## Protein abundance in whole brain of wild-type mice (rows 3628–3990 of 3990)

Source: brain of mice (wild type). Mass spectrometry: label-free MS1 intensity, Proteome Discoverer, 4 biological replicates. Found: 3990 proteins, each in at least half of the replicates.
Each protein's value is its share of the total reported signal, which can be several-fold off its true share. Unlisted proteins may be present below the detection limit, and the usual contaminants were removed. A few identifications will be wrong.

3628. Cdh6, Cadherin-6; 2.8 ppm
3629. Yes1, Tyrosine-protein kinase Yes; 2.8 ppm
3630. Bmerb1, bMERB domain-containing protein 1; 2.8 ppm
3631. Col12a1, Collagen alpha-1(XII) chain; 2.8 ppm
3632. Hbs1l, HBS1-like protein; 2.8 ppm
3633. Rab30, Ras-related protein Rab-30; 2.8 ppm
3634. Lrfn1, Leucine-rich repeat and fibronectin type III domain-containing protein 1; 2.8 ppm, detected in 3 of 4
3635. Inpp5j, Phosphatidylinositol 4,5-bisphosphate 5-phosphatase A; 2.7 ppm
3636. Pag1, Phosphoprotein associated with glycosphingolipid-enriched microdomains 1; 2.7 ppm, detected in 3 of 4
3637. Vasp, Vasodilator-stimulated phosphoprotein; 2.7 ppm
3638. Adhfe1, Hydroxyacid-oxoacid transhydrogenase, mitochondrial; 2.7 ppm
3639. Alpl, Alkaline phosphatase, tissue-nonspecific isozyme; 2.7 ppm
3640. Trappc11, Trafficking protein particle complex subunit 11; 2.7 ppm
3641. Grid1, Glutamate receptor ionotropic, delta-1; 2.7 ppm
3642. Ca1, Carbonic anhydrase 1; 2.7 ppm
3643. Mybbp1a, Myb-binding protein 1A; 2.7 ppm
3644. Spire1, Protein spire homolog 1; 2.7 ppm
3645. Slc38a1, Sodium-coupled neutral amino acid symporter 1; 2.7 ppm
3646. Atp4a, Potassium-transporting ATPase alpha chain 1; 2.7 ppm
3647. Dnajc16, DnaJ homolog subfamily C member 16; 2.7 ppm
3648. Arfgap3, ADP-ribosylation factor GTPase-activating protein 3; 2.7 ppm
3649. 5730455P16Rik, Protein Njmu-R1; 2.7 ppm
3650. Plpp1, Phospholipid phosphatase 1; 2.7 ppm
3651. Pigs, GPI-anchor transamidase component PIGS; 2.6 ppm
3652. Spg7, Mitochondrial inner membrane m-AAA protease component paraplegin; 2.6 ppm
3653. Rbm26, RNA-binding protein 26; 2.6 ppm, detected in 3 of 4
3654. Kcmf1, E3 ubiquitin-protein ligase KCMF1; 2.6 ppm
3655. Ntng1, Netrin-G1; 2.6 ppm
3656. Mipep, Mitochondrial intermediate peptidase; 2.6 ppm
3657. Mrpl15, Large ribosomal subunit protein uL15m; 2.6 ppm
3658. Mpv17, Mitochondrial inner membrane protein Mpv17; 2.6 ppm
3659. Ubxn2b, UBX domain-containing protein 2B; 2.6 ppm
3660. Cad, Multifunctional protein CAD; 2.6 ppm
3661. Dpp7, Dipeptidyl peptidase 2; 2.6 ppm
3662. Mogs, Mannosyl-oligosaccharide glucosidase; 2.6 ppm
3663. Mcf2l, Guanine nucleotide exchange factor DBS; 2.6 ppm, detected in 3 of 4
3664. Tbl1x, F-box-like/WD repeat-containing protein TBL1X; 2.6 ppm
3665. Shc3, SHC-transforming protein 3; 2.6 ppm
3666. Nup214, Nuclear pore complex protein Nup214; 2.6 ppm
3667. Ogfod1, Prolyl 3-hydroxylase OGFOD1; 2.6 ppm
3668. Exoc6, Exocyst complex component 6; 2.6 ppm, detected in 3 of 4
3669. Rnf141, RING finger protein 141; 2.6 ppm
3670. Nup133, Nuclear pore complex protein Nup133; 2.6 ppm
3671. Tmem119, Transmembrane protein 119; 2.6 ppm, detected in 3 of 4
3672. Adcy8, Adenylate cyclase type 8; 2.5 ppm
3673. Nudt10, Diphosphoinositol polyphosphate phosphohydrolase 3-alpha; 2.5 ppm
3674. Atp1a4, Sodium/potassium-transporting ATPase subunit alpha-4; 2.5 ppm, detected in 3 of 4
3675. Sh2d5, SH2 domain-containing protein 5; 2.5 ppm
3676. Aldh1a7, Aldehyde dehydrogenase, cytosolic 1; 2.5 ppm
3677. Ranbp10, Ran-binding protein 10; 2.5 ppm
3678. Gpr162, Probable G-protein coupled receptor 162; 2.5 ppm
3679. Dglucy, D-glutamate cyclase, mitochondrial; 2.5 ppm
3680. Exosc6, Exosome complex component MTR3; 2.5 ppm
3681. Fn1, Fibronectin; 2.5 ppm, detected in 3 of 4
3682. Pla2g15, Lysosomal phospholipase A and acyltransferase; 2.5 ppm
3683. Vezt, Vezatin; 2.5 ppm
3684. Chmp3, Charged multivesicular body protein 3; 2.5 ppm
3685. Rbfox2, RNA binding protein fox-1 homolog 2; 2.5 ppm
3686. Ccm2, Cerebral cavernous malformations protein 2 homolog; 2.5 ppm
3687. Mrpl45, Large ribosomal subunit protein mL45; 2.5 ppm
3688. Gale, UDP-glucose 4-epimerase; 2.5 ppm
3689. Erlin1, Erlin-1; 2.5 ppm
3690. Tbc1d15, TBC1 domain family member 15; 2.5 ppm
3691. Rabgap1l, Rab GTPase-activating protein 1-like; 2.5 ppm
3692. Gigyf1, GRB10-interacting GYF protein 1; 2.5 ppm
3693. Washc4, WASH complex subunit 4; 2.5 ppm
3694. Macrod2, ADP-ribose glycohydrolase MACROD2; 2.5 ppm
3695. Slc25a13, Electrogenic aspartate/glutamate antiporter SLC25A13, mitochondrial; 2.4 ppm
3696. Adgrl2, Adhesion G protein-coupled receptor L2; 2.4 ppm
3697. Dennd1a, DENN domain-containing protein 1A; 2.4 ppm
3698. Cntnap4, Contactin-associated protein-like 4; 2.4 ppm
3699. Ntng2, Netrin-G2; 2.4 ppm
3700. Clcc1, Chloride channel CLIC-like protein 1; 2.4 ppm
3701. Dock1, Dedicator of cytokinesis protein 1; 2.4 ppm, detected in 3 of 4
3702. Lrrc40, Leucine-rich repeat-containing protein 40; 2.4 ppm
3703. Sec61a2, Protein transport protein Sec61 subunit alpha isoform 2; 2.4 ppm, detected in 2 of 4
3704. Polr2d, DNA-directed RNA polymerase II subunit RPB4; 2.4 ppm
3705. Krt8, Keratin, type II cytoskeletal 8; 2.4 ppm
3706. Cp, Ceruloplasmin; 2.4 ppm
3707. Nt5e, 5'-nucleotidase; 2.3 ppm
3708. Trappc14, Trafficking protein particle complex subunit 14; 2.3 ppm
3709. Wdr45, WD repeat domain phosphoinositide-interacting protein 4; 2.3 ppm
3710. Pnck, Calcium/calmodulin-dependent protein kinase type 1B; 2.3 ppm
3711. Cnst, Consortin; 2.3 ppm, detected in 3 of 4
3712. Serpinc1, Antithrombin-III; 2.3 ppm
3713. Myl1, Myosin light chain 1/3, skeletal muscle isoform; 2.3 ppm
3714. Nhp2, H/ACA ribonucleoprotein complex subunit 2; 2.3 ppm
3715. Fdxr, NADPH:adrenodoxin oxidoreductase, mitochondrial; 2.3 ppm
3716. Scn8a, Sodium channel protein type 8 subunit alpha; 2.3 ppm
3717. Cd151, CD151 antigen; 2.3 ppm
3718. Flnc, Filamin-C; 2.3 ppm
3719. Dhx29, ATP-dependent RNA helicase DHX29; 2.3 ppm
3720. Csnk1g1, Casein kinase I isoform gamma-1; 2.3 ppm
3721. Tab1, TGF-beta-activated kinase 1 and MAP3K7-binding protein 1; 2.3 ppm
3722. Zfand2b, AN1-type zinc finger protein 2B; 2.2 ppm
3723. Mrpl53, Large ribosomal subunit protein mL53; 2.2 ppm
3724. Ppp1r13b, Apoptosis-stimulating of p53 protein 1; 2.2 ppm, detected in 3 of 4
3725. S100a16, Protein S100-A16; 2.2 ppm
3726. Ccdc51, Mitochondrial potassium channel; 2.2 ppm
3727. Rims2, Regulating synaptic membrane exocytosis protein 2; 2.2 ppm
3728. Tmco1, Calcium load-activated calcium channel; 2.2 ppm
3729. Cyth3, Cytohesin-3; 2.1 ppm
3730. Ythdf3, YTH domain-containing family protein 3; 2.1 ppm
3731. Sdf4, 45 kDa calcium-binding protein; 2.1 ppm
3732. Slc13a3, Na(+)/dicarboxylate cotransporter 3; 2.1 ppm
3733. Sec24a, Protein transport protein Sec24A; 2.1 ppm
3734. Saal1, Protein SAAL1; 2.1 ppm
3735. Lias, Lipoyl synthase, mitochondrial; 2.1 ppm
3736. Smu1, WD40 repeat-containing protein SMU1; 2.1 ppm
3737. Kcnip2, A-type potassium channel modulatory protein KCNIP2; 2.1 ppm
3738. Hdac4, Histone deacetylase 4; 2.1 ppm
3739. Mbd3, Methyl-CpG-binding domain protein 3; 2.1 ppm
3740. Kit, Mast/stem cell growth factor receptor Kit; 2.1 ppm
3741. Mast3, Microtubule-associated serine/threonine-protein kinase 3; 2.1 ppm
3742. Mavs, Mitochondrial antiviral-signaling protein; 2.1 ppm
3743. Ano8, Anoctamin-8; 2.1 ppm
3744. Cdk9, Cyclin-dependent kinase 9; 2.1 ppm
3745. Smndc1, Survival of motor neuron-related-splicing factor 30; 2.1 ppm
3746. Cwf19l1, CWF19-like protein 1; 2.1 ppm
3747. Rac3, Ras-related C3 botulinum toxin substrate 3; 2.1 ppm
3748. Lrrfip1, Leucine-rich repeat flightless-interacting protein 1; 2.1 ppm
3749. Tub, Tubby protein; 2.1 ppm
3750. Plrg1, Pleiotropic regulator 1; 2.1 ppm
3751. Becn1, Beclin-1; 2.1 ppm
3752. Diaph1, Protein diaphanous homolog 1; 2 ppm, detected in 3 of 4
3753. Marchf5, E3 ubiquitin-protein ligase MARCHF5; 2 ppm
3754. Tmem165, Putative divalent cation/proton antiporter TMEM165; 2 ppm
3755. Fxn, Frataxin, mitochondrial; 2 ppm
3756. Timmdc1, Complex I assembly factor TIMMDC1, mitochondrial; 2 ppm
3757. Arrb2, Beta-arrestin-2; 2 ppm
3758. Carmil1, F-actin-uncapping protein LRRC16A; 2 ppm
3759. Gna14, Guanine nucleotide-binding protein subunit alpha-14; 2 ppm
3760. Anxa1, Annexin A1; 2 ppm
3761. Cdkn2aip, CDKN2A-interacting protein; 2 ppm
3762. Rmdn1, Regulator of microtubule dynamics protein 1; 2 ppm
3763. Mrpl40, Large ribosomal subunit protein mL40; 2 ppm
3764. Ankib1, Ankyrin repeat and IBR domain-containing protein 1; 2 ppm
3765. Csk, Tyrosine-protein kinase CSK; 2 ppm
3766. Chid1, Chitinase domain-containing protein 1; 1.9 ppm
3767. Sacs, Sacsin; 1.9 ppm
3768. Ntrk3, NT-3 growth factor receptor; 1.9 ppm
3769. Micall1, MICAL-like protein 1; 1.9 ppm
3770. Mgrn1, E3 ubiquitin-protein ligase MGRN1; 1.9 ppm
3771. Bgn, Biglycan; 1.9 ppm
3772. Ttc3, E3 ubiquitin-protein ligase TTC3; 1.9 ppm
3773. Pds5a, Sister chromatid cohesion protein PDS5 homolog A; 1.9 ppm
3774. Hmbs, Porphobilinogen deaminase; 1.9 ppm
3775. Islr2, Immunoglobulin superfamily containing leucine-rich repeat protein 2; 1.9 ppm
3776. Ccs, Copper chaperone for superoxide dismutase; 1.9 ppm
3777. Kazn, Kazrin; 1.9 ppm, detected in 3 of 4
3778. Ipo11, Importin-11; 1.9 ppm
3779. Lrfn4, Leucine-rich repeat and fibronectin type-III domain-containing protein 4; 1.9 ppm, detected in 3 of 4
3780. Iqgap2, Ras GTPase-activating-like protein IQGAP2; 1.9 ppm
3781. Garem1, GRB2-associated and regulator of MAPK protein; 1.9 ppm
3782. Lysmd1, LysM and putative peptidoglycan-binding domain-containing protein 1; 1.9 ppm
3783. Ppp1r17, Protein phosphatase 1 regulatory subunit 17; 1.9 ppm
3784. Cth, Cystathionine gamma-lyase; 1.9 ppm
3785. Clstn3, Calsyntenin-3; 1.8 ppm
3786. Pnpla8, Calcium-independent phospholipase A2-gamma; 1.8 ppm
3787. Enpp2, Autotaxin; 1.8 ppm
3788. Sart1, U4/U6.U5 tri-snRNP-associated protein 1; 1.8 ppm
3789. Cab39l, Calcium-binding protein 39-like; 1.8 ppm
3790. Wwox, WW domain-containing oxidoreductase; 1.8 ppm
3791. 5031439G07Rik, Uncharacterized protein KIAA0930 homolog; 1.8 ppm
3792. Luc7l, Putative RNA-binding protein Luc7-like 1; 1.8 ppm
3793. Capn1, Calpain-1 catalytic subunit; 1.8 ppm
3794. Gys1, Glycogen [starch] synthase, muscle; 1.8 ppm
3795. Scn10a, Sodium channel protein type 10 subunit alpha; 1.8 ppm
3796. Tgoln1, Trans-Golgi network integral membrane protein 1; 1.8 ppm, detected in 3 of 4
3797. Adcy2, Adenylate cyclase type 2; 1.7 ppm
3798. Pfkfb1, 6-phosphofructo-2-kinase/fructose-2,6-bisphosphatase 1; 1.7 ppm, detected in 3 of 4
3799. Kyat1, Kynurenine--oxoglutarate transaminase 1; 1.7 ppm
3800. Ehd2, EH domain-containing protein 2; 1.7 ppm
3801. Fhl2, Four and a half LIM domains protein 2; 1.7 ppm
3802. Ubac1, Ubiquitin-associated domain-containing protein 1; 1.7 ppm
3803. Anapc5, Anaphase-promoting complex subunit 5; 1.7 ppm
3804. Cand2, Cullin-associated NEDD8-dissociated protein 2; 1.7 ppm, detected in 3 of 4
3805. Thsd7a, Thrombospondin type-1 domain-containing protein 7A; 1.7 ppm
3806. Tubgcp2, Gamma-tubulin complex component 2; 1.7 ppm, detected in 3 of 4
3807. Hars2, Histidine--tRNA ligase, mitochondrial; 1.7 ppm
3808. Cavin2, Caveolae-associated protein 2; 1.7 ppm
3809. Ntmt1, N-terminal Xaa-Pro-Lys N-methyltransferase 1; 1.7 ppm
3810. Plxnd1, Plexin-D1; 1.7 ppm
3811. Sphk2, Sphingosine kinase 2; 1.7 ppm
3812. Map7, Ensconsin; 1.7 ppm
3813. Mrpl55, Large ribosomal subunit protein mL55; 1.7 ppm
3814. Cnot3, CCR4-NOT transcription complex subunit 3; 1.7 ppm
3815. Sun1, SUN domain-containing protein 1; 1.7 ppm
3816. Slc35g2, Solute carrier family 35 member G2; 1.7 ppm, detected in 3 of 4
3817. Myl6b, Myosin light chain 6B; 1.7 ppm
3818. Romo1, Reactive oxygen species modulator 1; 1.6 ppm
3819. Hspa12b, Heat shock 70 kDa protein 12B; 1.6 ppm
3820. Fam163b, Protein FAM163B; 1.6 ppm
3821. Ythdc2, 3'-5' RNA helicase YTHDC2; 1.6 ppm
3822. Kcnj4, Inward rectifier potassium channel 4; 1.6 ppm
3823. Chmp1b1, Charged multivesicular body protein 1B1; 1.6 ppm
3824. Naga, Alpha-N-acetylgalactosaminidase; 1.6 ppm
3825. Hsd17b7, 3-keto-steroid reductase/17-beta-hydroxysteroid dehydrogenase 7; 1.6 ppm
3826. Ptcd3, Small ribosomal subunit protein mS39; 1.6 ppm
3827. Bicd1, Protein bicaudal D homolog 1; 1.6 ppm, detected in 3 of 4
3828. Xpnpep3, Xaa-Pro aminopeptidase 3; 1.6 ppm
3829. Prpf3, U4/U6 small nuclear ribonucleoprotein Prp3; 1.6 ppm
3830. Myh7b, Myosin-7B; 1.6 ppm
3831. Cdc23, Cell division cycle protein 23 homolog; 1.6 ppm, detected in 2 of 4
3832. Inpp5f, Phosphatidylinositide phosphatase SAC2; 1.5 ppm
3833. Prkaa2, 5'-AMP-activated protein kinase catalytic subunit alpha-2; 1.5 ppm
3834. Egfr, Epidermal growth factor receptor; 1.5 ppm
3835. Trip12, E3 ubiquitin-protein ligase TRIP12; 1.5 ppm
3836. Nup58, Nucleoporin p58/p45; 1.5 ppm
3837. Ube4a, Ubiquitin conjugation factor E4 A; 1.5 ppm
3838. Adpgk, ADP-dependent glucokinase; 1.5 ppm
3839. Poldip3, Polymerase delta-interacting protein 3; 1.5 ppm
3840. Cdo1, Cysteine dioxygenase type 1; 1.5 ppm, detected in 3 of 4
3841. Clip3, CAP-Gly domain-containing linker protein 3; 1.5 ppm
3842. Rnf181, E3 ubiquitin-protein ligase RNF181; 1.5 ppm
3843. Ltn1, E3 ubiquitin-protein ligase listerin; 1.5 ppm
3844. Naa30, N-alpha-acetyltransferase 30; 1.4 ppm
3845. Exd2, Exonuclease 3'-5' domain-containing protein 2; 1.4 ppm
3846. Gpt2, Alanine aminotransferase 2; 1.4 ppm, detected in 3 of 4
3847. Rbbp6, E3 ubiquitin-protein ligase RBBP6; 1.4 ppm
3848. Pik3r2, Phosphatidylinositol 3-kinase regulatory subunit beta; 1.4 ppm
3849. Folh1, Glutamate carboxypeptidase 2; 1.4 ppm, detected in 3 of 4
3850. Kndc1, Kinase non-catalytic C-lobe domain-containing protein 1; 1.4 ppm
3851. Slc12a9, Solute carrier family 12 member 9; 1.4 ppm
3852. Mtus2, Microtubule-associated tumor suppressor candidate 2 homolog; 1.4 ppm
3853. Ybx3, Y-box-binding protein 3; 1.4 ppm
3854. Nacad, NAC-alpha domain-containing protein 1; 1.4 ppm
3855. Lmtk2, Serine/threonine-protein kinase LMTK2; 1.4 ppm
3856. Myh6, Myosin-6; 1.4 ppm
3857. Pip4p2, Type 2 phosphatidylinositol 4,5-bisphosphate 4-phosphatase; 1.3 ppm
3858. Lum, Lumican; 1.3 ppm
3859. Snx7, Sorting nexin-7; 1.3 ppm
3860. Nup98, Nuclear pore complex protein Nup98-Nup96; 1.3 ppm
3861. Gfra2, GDNF family receptor alpha-2; 1.3 ppm
3862. Kpna6, Importin subunit alpha-7; 1.3 ppm
3863. Cmtr1, Cap-specific mRNA (nucleoside-2'-O-)-methyltransferase 1; 1.3 ppm
3864. Dtnb, Dystrobrevin beta; 1.3 ppm
3865. Lzts1, Leucine zipper putative tumor suppressor 1; 1.3 ppm, detected in 3 of 4
3866. Ufl1, E3 UFM1-protein ligase 1; 1.3 ppm
3867. Mb, Myoglobin; 1.3 ppm
3868. Cds1, Phosphatidate cytidylyltransferase 1; 1.3 ppm
3869. Fuom, Fucose mutarotase; 1.3 ppm
3870. Eef1akmt1, EEF1A lysine methyltransferase 1; 1.3 ppm
3871. Tnfaip8, Tumor necrosis factor alpha-induced protein 8; 1.3 ppm
3872. Tbl1xr1, F-box-like/WD repeat-containing protein TBL1XR1; 1.3 ppm
3873. Chm, Rab proteins geranylgeranyltransferase component A 1; 1.3 ppm, detected in 3 of 4
3874. Stk25, Serine/threonine-protein kinase 25; 1.3 ppm
3875. Fabp1, Fatty acid-binding protein, liver; 1.2 ppm, detected in 3 of 4
3876. Ago1, Protein argonaute-1; 1.2 ppm, detected in 3 of 4
3877. Fnbp1l, Formin-binding protein 1-like; 1.2 ppm, detected in 3 of 4
3878. Nqo1, NAD(P)H dehydrogenase [quinone] 1; 1.2 ppm, detected in 3 of 4
3879. Mfn1, Mitofusin-1; 1.2 ppm
3880. Gns, N-acetylglucosamine-6-sulfatase; 1.2 ppm
3881. Wdr82, WD repeat-containing protein 82; 1.2 ppm
3882. Ddx21, Nucleolar RNA helicase 2; 1.2 ppm
3883. Mtatp6, ATP synthase F(0) complex subunit a; 1.2 ppm, detected in 3 of 4
3884. Ripor1, Rho family-interacting cell polarization regulator 1; 1.2 ppm
3885. Adnp, Activity-dependent neuroprotector homeobox protein; 1.2 ppm
3886. Nub1, NEDD8 ultimate buster 1; 1.2 ppm
3887. Cpne7, Copine-7; 1.2 ppm
3888. Crot, Peroxisomal carnitine O-octanoyltransferase; 1.2 ppm
3889. Dynlt3, Dynein light chain Tctex-type 3; 1.2 ppm, detected in 3 of 4
3890. Glmn, Glomulin; 1.2 ppm, detected in 2 of 4
3891. Lrrc4c, Leucine-rich repeat-containing protein 4C; 1.1 ppm
3892. Tacc2, Transforming acidic coiled-coil-containing protein 2; 1.1 ppm
3893. Strip2, Striatin-interacting proteins 2; 1.1 ppm
3894. Rtn4rl2, Reticulon-4 receptor-like 2; 1.1 ppm, detected in 3 of 4
3895. Ccdc85c, Coiled-coil domain-containing protein 85C; 1.1 ppm
3896. Adgrb2, Adhesion G protein-coupled receptor B2; 1.1 ppm
3897. Pelo, Protein pelota homolog; 1.1 ppm
3898. Ubqln4, Ubiquilin-4; 1.1 ppm
3899. Ksr1, Kinase suppressor of Ras 1; 1.1 ppm
3900. Lamb1, Laminin subunit beta-1; 1.1 ppm
3901. Zfyve27, Protrudin; 1.1 ppm
3902. Anapc2, Anaphase-promoting complex subunit 2; 1.1 ppm
3903. Ube3b, Ubiquitin-protein ligase E3B; 1.1 ppm, detected in 3 of 4
3904. Mrpl10, Large ribosomal subunit protein uL10m; 1.1 ppm
3905. Edc3, Enhancer of mRNA-decapping protein 3; 1.1 ppm
3906. Jam2, Junctional adhesion molecule B; 1.1 ppm
3907. Stat1, Signal transducer and activator of transcription 1; 1.1 ppm
3908. Ccdc85a, Coiled-coil domain-containing protein 85A; 1 ppm
3909. Extl2, Exostosin-like 2; 1 ppm, detected in 3 of 4
3910. Ogfr, Opioid growth factor receptor; 1 ppm, detected in 3 of 4
3911. Kdelr1, ER lumen protein-retaining receptor 1; 1 ppm, detected in 3 of 4
3912. Mtr, Methionine synthase; 1 ppm
3913. Mylk, Myosin light chain kinase, smooth muscle; 1 ppm
3914. Serpina3n, Serine protease inhibitor A3N; 1 ppm, detected in 3 of 4
3915. Lyn, Tyrosine-protein kinase Lyn; 0.97 ppm
3916. Safb2, Scaffold attachment factor B2; 0.97 ppm
3917. Atg9a, Autophagy-related protein 9A; 0.97 ppm, detected in 3 of 4
3918. Adam9, Disintegrin and metalloproteinase domain-containing protein 9; 0.95 ppm
3919. Arih2, E3 ubiquitin-protein ligase ARIH2; 0.94 ppm
3920. Cep97, Centrosomal protein of 97 kDa; 0.92 ppm, detected in 3 of 4
3921. Otud7b, OTU domain-containing protein 7B; 0.92 ppm
3922. Rbsn, Rabenosyn-5; 0.92 ppm
3923. Nde1, Nuclear distribution protein nudE homolog 1; 0.91 ppm, detected in 3 of 4
3924. Chd5, Chromodomain-helicase-DNA-binding protein 5; 0.89 ppm
3925. Abhd4, (Lyso)-N-acylphosphatidylethanolamine lipase; 0.88 ppm, detected in 3 of 4
3926. Prpf40b, Pre-mRNA-processing factor 40 homolog B; 0.88 ppm
3927. Shoc2, Leucine-rich repeat protein SHOC-2; 0.87 ppm
3928. Acsl5, Long-chain-fatty-acid--CoA ligase 5; 0.87 ppm
3929. Tex2, Testis-expressed protein 2; 0.86 ppm, detected in 3 of 4
3930. Rab11a, Ras-related protein Rab-11A; 0.85 ppm
3931. Pik3c3, Phosphatidylinositol 3-kinase catalytic subunit type 3; 0.84 ppm
3932. Plppr2, Phospholipid phosphatase-related protein type 2; 0.83 ppm
3933. Serpini1, Neuroserpin; 0.82 ppm
3934. Gan, Gigaxonin; 0.81 ppm
3935. Rbmxl1, RNA binding motif protein, X-linked-like-1; 0.81 ppm
3936. Mpz, Myelin protein P0; 0.8 ppm
3937. Akt2, RAC-beta serine/threonine-protein kinase; 0.8 ppm
3938. Ddx46, Probable ATP-dependent RNA helicase DDX46; 0.79 ppm
3939. Mtcl1, Microtubule cross-linking factor 1; 0.79 ppm
3940. Cyp51a1, Lanosterol 14-alpha demethylase; 0.78 ppm, detected in 2 of 4
3941. Gstm2, Glutathione S-transferase Mu 2; 0.77 ppm
3942. Hdac1, Histone deacetylase 1; 0.76 ppm, detected in 2 of 4
3943. Lama2, Laminin subunit alpha-2; 0.75 ppm
3944. Elfn1, Protein ELFN1; 0.74 ppm
3945. Mepce, 7SK snRNA methylphosphate capping enzyme; 0.73 ppm, detected in 3 of 4
3946. Pgpep1, Pyroglutamyl-peptidase 1; 0.72 ppm, detected in 3 of 4
3947. Msi1, RNA-binding protein Musashi homolog 1; 0.72 ppm, detected in 3 of 4
3948. Rufy1, RUN and FYVE domain-containing protein 1; 0.71 ppm
3949. Golga5, Golgin subfamily A member 5; 0.7 ppm
3950. Parvb, Beta-parvin; 0.67 ppm, detected in 2 of 4
3951. Slc7a10, Asc-type amino acid transporter 1; 0.65 ppm, detected in 3 of 4
3952. Mapk14, Mitogen-activated protein kinase 14; 0.64 ppm, detected in 3 of 4
3953. Ppp4r3a, Serine/threonine-protein phosphatase 4 regulatory subunit 3A; 0.63 ppm
3954. Ulk3, Serine/threonine-protein kinase ULK3; 0.63 ppm, detected in 3 of 4
3955. Znfx1, NFX1-type zinc finger-containing protein 1; 0.61 ppm, detected in 3 of 4
3956. Lrba, Lipopolysaccharide-responsive and beige-like anchor protein; 0.59 ppm, detected in 2 of 4
3957. Eci3, Enoyl-CoA delta isomerase 3, peroxisomal; 0.56 ppm, detected in 2 of 4
3958. Pbx1, Pre-B-cell leukemia transcription factor 1; 0.55 ppm, detected in 2 of 4
3959. Mia2, Melanoma inhibitory activity protein 2; 0.53 ppm, detected in 3 of 4
3960. Vps37b, Vacuolar protein sorting-associated protein 37B; 0.53 ppm, detected in 3 of 4
3961. Syt5, Synaptotagmin-5; 0.52 ppm, detected in 2 of 4
3962. Septin10, Septin-10; 0.5 ppm, detected in 3 of 4
3963. Phactr4, Phosphatase and actin regulator 4; 0.49 ppm, detected in 3 of 4
3964. Frmd4a, FERM domain-containing protein 4A; 0.49 ppm
3965. Map2k7, Dual specificity mitogen-activated protein kinase kinase 7; 0.49 ppm
3966. Kif1b, Kinesin-like protein KIF1B; 0.46 ppm, detected in 2 of 4
3967. Arl5a, ADP-ribosylation factor-like protein 5A; 0.46 ppm, detected in 2 of 4
3968. Supt6h, Transcription elongation factor SPT6; 0.45 ppm
3969. Kcnc2, Voltage-gated potassium channel KCNC2; 0.45 ppm, detected in 2 of 4
3970. Psen1, Presenilin-1; 0.45 ppm, detected in 2 of 4
3971. Ppp1r3f, Protein phosphatase 1 regulatory subunit 3F; 0.45 ppm, detected in 2 of 4
3972. Map3k4, Mitogen-activated protein kinase kinase kinase 4; 0.44 ppm
3973. Cacna1c, Voltage-dependent L-type calcium channel subunit alpha-1C; 0.44 ppm, detected in 2 of 4
3974. Synm, Synemin; 0.43 ppm
3975. Arhgef6, Rho guanine nucleotide exchange factor 6; 0.42 ppm
3976. Pde1c, Dual specificity calcium/calmodulin-dependent 3',5'-cyclic nucleotide phosphodiesterase 1C; 0.42 ppm
3977. Rictor, Rapamycin-insensitive companion of mTOR; 0.42 ppm, detected in 2 of 4
3978. Pip5k1a, Phosphatidylinositol 4-phosphate 5-kinase type-1 alpha; 0.39 ppm
3979. Zc3h11a, Zinc finger CCCH domain-containing protein 11A; 0.37 ppm
3980. Csnk1g2, Casein kinase I isoform gamma-2; 0.37 ppm, detected in 2 of 4
3981. Zfyve19, Abscission/NoCut checkpoint regulator; 0.35 ppm
3982. Unc13c, Protein unc-13 homolog C; 0.34 ppm, detected in 2 of 4
3983. Inppl1, Phosphatidylinositol 3,4,5-trisphosphate 5-phosphatase 2; 0.31 ppm, detected in 2 of 4
3984. Lims1, LIM and senescent cell antigen-like-containing domain protein 1; 0.29 ppm, detected in 2 of 4
3985. Ckmt2, Creatine kinase S-type, mitochondrial; 0.29 ppm, detected in 3 of 4
3986. Cstf3, Cleavage stimulation factor subunit 3; 0.25 ppm, detected in 2 of 4
3987. Kif3c, Kinesin-like protein KIF3C; 0.2 ppm, detected in 2 of 4
3988. Rps6ka3, Ribosomal protein S6 kinase alpha-3; 0.16 ppm
3989. Slc6a7, Sodium-dependent proline transporter; 0.14 ppm, detected in 2 of 4
3990. Map4k4, Mitogen-activated protein kinase kinase kinase kinase 4; 0.087 ppm, detected in 3 of 4